# Sus scrofa EIF2B5 – eIF-2B GDP-GTP exchange factor subunit epsilon

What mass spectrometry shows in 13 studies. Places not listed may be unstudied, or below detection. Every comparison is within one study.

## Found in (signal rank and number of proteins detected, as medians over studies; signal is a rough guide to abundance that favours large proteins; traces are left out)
  pancreatic ductal organoids [no. 1500 of 8300 (1 study)]
  pancreas [no. 1500 of 6500 (2 studies, 750 to 2300)]
  liver [no. 2200 of 5600 (1 study)]
  skeletal muscle [no. 1700 of 3000 (1 study)]
  cerebral cortex [no. 2100 of 4600 (1 study)]
  longissimus dorsi muscle [no. 2200 of 5100 (1 study)]
  lung [no. 2700 of 6100 (1 study)]
  lung [no. 2600 of 4600 (1 study)]
  granulosa cells [no. 2600 of 4300 (1 study)]
  kidney [no. 2300 of 3300 (1 study)]
  anterior pituitary cells [no. 3400 of 6400 (1 study)]
  caudate nucleus [no. 3100 of 5100 (1 study)]
  right ventricle [no. 3300 of 5000 (1 study)]
  left atrium [no. 3600 of 5200 (1 study)]